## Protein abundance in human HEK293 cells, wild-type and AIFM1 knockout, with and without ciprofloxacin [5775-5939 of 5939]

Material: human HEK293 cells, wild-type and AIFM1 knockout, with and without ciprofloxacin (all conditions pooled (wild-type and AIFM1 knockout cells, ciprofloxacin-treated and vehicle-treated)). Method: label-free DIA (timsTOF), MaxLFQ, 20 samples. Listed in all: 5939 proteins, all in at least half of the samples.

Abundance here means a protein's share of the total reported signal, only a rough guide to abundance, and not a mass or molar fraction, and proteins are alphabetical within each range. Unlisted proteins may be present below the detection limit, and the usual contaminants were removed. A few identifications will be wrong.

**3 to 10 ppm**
gene	protein name
ACTR5	Actin-related protein 5
ADGRE5	Adhesion G protein-coupled receptor E5
AGFG2	Arf-GAP domain and FG repeat-containing protein 2
ANXA3	Annexin A3
ASTE1	Single-strand DNA endonuclease ASTE1
ATG4A	Cysteine protease ATG4A
BAIAP2	BAR/IMD domain-containing adapter protein 2
BCL10	B-cell lymphoma/leukemia 10
BID	BH3-interacting domain death agonist
BPHL	Serine hydrolase BPHL
BRAF	Serine/threonine-protein kinase B-raf
BTD	Biotinidase
C6orf47	Uncharacterized protein C6orf47
CACUL1	CDK2-associated and cullin domain-containing protein 1
CBX6	Chromobox protein homolog 6
CCDC77	Coiled-coil domain-containing protein 77
CDC42EP3	Cdc42 effector protein 3
CEP162	Centrosomal protein of 162 kDa
CERCAM	Inactive glycosyltransferase 25 family member 3
CETN3	Centrin-3
CMIP	C-Maf-inducing protein
COG7	Conserved oligomeric Golgi complex subunit 7
COP1	E3 ubiquitin-protein ligase COP1
CPE	Carboxypeptidase E
CPEB4	Cytoplasmic polyadenylation element-binding protein 4
DAP3	Small ribosomal subunit protein mS29
DEF6	Differentially expressed in FDCP 6 homolog
DENND4B	DENN domain-containing protein 4B
DNAJB14	DnaJ homolog subfamily B member 14
ENSA	Alpha-endosulfine
ENTPD5	Nucleoside diphosphate phosphatase ENTPD5
EPHA7	Ephrin type-A receptor 7
ERBB2	Receptor tyrosine-protein kinase erbB-2
FAM120C	Constitutive coactivator of PPAR-gamma-like protein 2
FAM171A2	Protein FAM171A2
FAM98B	Protein FAM98B
FBXO11	F-box only protein 11
FCHSD2	F-BAR and double SH3 domains protein 2
FEM1A	Protein fem-1 homolog A
FOXJ3	Forkhead box protein J3
FTH1	Ferritin heavy chain
FUOM	Fucose mutarotase
GGA2	ADP-ribosylation factor-binding protein GGA2
GNPNAT1	Glucosamine 6-phosphate N-acetyltransferase
GTPBP3	5-taurinomethyluridine-[tRNA] synthase subunit GTPB3, mitochondrial
GZF1	GDNF-inducible zinc finger protein 1
HGFAC	Hepatocyte growth factor activator serine protease
HOOK2	Protein Hook homolog 2
ICE2	Little elongation complex subunit 2
IGBP1	Immunoglobulin-binding protein 1
JMJD1C	Probable JmjC domain-containing histone demethylation protein 2C
KANK1	KN motif and ankyrin repeat domain-containing protein 1
KDM2B	Lysine-specific demethylase 2B
KIZ	Centrosomal protein kizuna
KXD1	KxDL motif-containing protein 1
LANCL2	LanC-like protein 2
MARK3	MAP/microtubule affinity-regulating kinase 3
METTL17	Ribosome assembly protein METTL17, mitochondrial
MFHAS1	Malignant fibrous histiocytoma-amplified sequence 1
MFSD8	Major facilitator superfamily domain-containing protein 8
MMAA	Methylmalonic aciduria type A protein, mitochondrial
MTMR4	Phosphatidylinositol-3,5-bisphosphate 3-phosphatase MTMR4
MUS81	Structure-specific endonuclease subunit MUS81
MYBPC2	Myosin-binding protein C, fast-type
MYO10	Unconventional myosin-X
NAPA	Alpha-soluble NSF attachment protein
NECTIN3	Nectin-3
NES	Nestin
NEU3	Sialidase-3
NMNAT1	Nicotinamide/nicotinic acid mononucleotide adenylyltransferase 1
NOL6	Nucleolar protein 6
NOVA2	RNA-binding protein Nova-2
NSMCE3	Non-structural maintenance of chromosomes element 3 homolog
NUCB2	Nucleobindin-2
NXT1	NTF2-related export protein 1
OCIAD1	OCIA domain-containing protein 1
PAIP2	Polyadenylate-binding protein-interacting protein 2
PAK1IP1	p21-activated protein kinase-interacting protein 1
PAM16	Mitochondrial import inner membrane translocase subunit TIM16
PHF21A	PHD finger protein 21A
PHLPP1	PH domain leucine-rich repeat-containing protein phosphatase 1
PIK3CB	Phosphatidylinositol 4,5-bisphosphate 3-kinase catalytic subunit beta isoform
POLB	DNA polymerase beta
PPCDC	Phosphopantothenoylcysteine decarboxylase
PPP1R21	Protein phosphatase 1 regulatory subunit 21
PPP2R5C	Serine/threonine-protein phosphatase 2A 56 kDa regulatory subunit gamma isoform
PRKCB	Protein kinase C beta type
PROSER1	Proline and serine-rich protein 1
PTPN12	Tyrosine-protein phosphatase non-receptor type 12
PTPRJ	Receptor-type tyrosine-protein phosphatase eta
PWWP3A	PWWP domain-containing DNA repair factor 3A
RIC1	Guanine nucleotide exchange factor subunit RIC1
RMI1	RecQ-mediated genome instability protein 1
RWDD2B	RWD domain-containing protein 2B
SEPHS2	Selenide, water dikinase 2
SEPTIN5	Septin-5
SLAIN2	SLAIN motif-containing protein 2
SLC25A36	Solute carrier family 25 member 36
SLC29A2	Equilibrative nucleoside transporter 2
SLC35A1	CMP-sialic acid transporter
SMARCD1	SWI/SNF-related matrix-associated actin-dependent regulator of chromatin subfamily D member 1
SPAST	Spastin
SPATS2L	SPATS2-like protein
TAB2	TGF-beta-activated kinase 1 and MAP3K7-binding protein 2
TAB3	TGF-beta-activated kinase 1 and MAP3K7-binding protein 3
TAF5	Transcription initiation factor TFIID subunit 5
TAF8	Transcription initiation factor TFIID subunit 8
TATDN2	3'-5' RNA nuclease TATDN2
TBC1D22B	TBC1 domain family member 22B
TCEAL1	Transcription elongation factor A protein-like 1
TDRD3	Tudor domain-containing protein 3
TGOLN2	Trans-Golgi network integral membrane protein 2
THEM4	Acyl-coenzyme A thioesterase THEM4
TIFA	TRAF-interacting protein with FHA domain-containing protein A
TRADD	Tumor necrosis factor receptor type 1-associated DEATH domain protein
TRIM24	Transcription intermediary factor 1-alpha
TSHZ1	Teashirt homolog 1
TTC12	Tetratricopeptide repeat protein 12
TXNRD2	Thioredoxin reductase 2, mitochondrial
UBL7	Ubiquitin-like protein 7
UBQLN1	Ubiquilin-1
UBXN2B	UBX domain-containing protein 2B
UQCC1	Ubiquinol-cytochrome c reductase complex assembly factor 1
WDR25	WD repeat-containing protein 25
ZNF330	Zinc finger protein 330

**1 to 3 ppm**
gene name	name
ADCY9	Adenylate cyclase type 9
AMER1	APC membrane recruitment protein 1
AP3B2	AP-3 complex subunit beta-2
ASAP2	Arf-GAP with SH3 domain, ANK repeat and PH domain-containing protein 2
BBS9	Protein PTHB1
CFAP36	Cilia- and flagella-associated protein 36
CHMP7	Charged multivesicular body protein 7
COMMD1	COMM domain-containing protein 1
COMTD1	Catechol O-methyltransferase domain-containing protein 1
EYA2	Protein phosphatase EYA2
FHIP2A	FHF complex subunit HOOK interacting protein 2A
FSTL1	Follistatin-related protein 1
GATA4	Transcription factor GATA-4
GFER	FAD-linked sulfhydryl oxidase ALR
GGA1	ADP-ribosylation factor-binding protein GGA1
GGPS1	Geranylgeranyl pyrophosphate synthase
HAUS2	HAUS augmin-like complex subunit 2
KAT6A	Histone acetyltransferase KAT6A
KIF20A	Kinesin-like protein KIF20A
LARP1B	La-related protein 1B
MED15	Mediator of RNA polymerase II transcription subunit 15
MED8	Mediator of RNA polymerase II transcription subunit 8
MZT2A	Mitotic-spindle organizing protein 2A
NCOA6	Nuclear receptor coactivator 6
NSUN3	tRNA (cytosine(34)-C(5))-methyltransferase, mitochondrial
POLL	DNA polymerase lambda
PPP1R11	E3 ubiquitin-protein ligase PPP1R11
PPP2R5B	Serine/threonine-protein phosphatase 2A 56 kDa regulatory subunit beta isoform
PRXL2B	Prostamide/prostaglandin F synthase
PXDN	Peroxidasin homolog
PYM1	Partner of Y14 and mago
RHOC	Rho-related GTP-binding protein RhoC
SEMA6A	Semaphorin-6A
SETD1B	Histone-lysine N-methyltransferase SETD1B
TAF9	Transcription initiation factor TFIID subunit 9
TCP11L1	T-complex protein 11-like protein 1
TMEM135	Transmembrane protein 135
TOMM7	Mitochondrial import receptor subunit TOM7 homolog
USP37	Ubiquitin carboxyl-terminal hydrolase 37

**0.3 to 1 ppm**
gene name	description
PLCE1	1-phosphatidylinositol 4,5-bisphosphate phosphodiesterase epsilon-1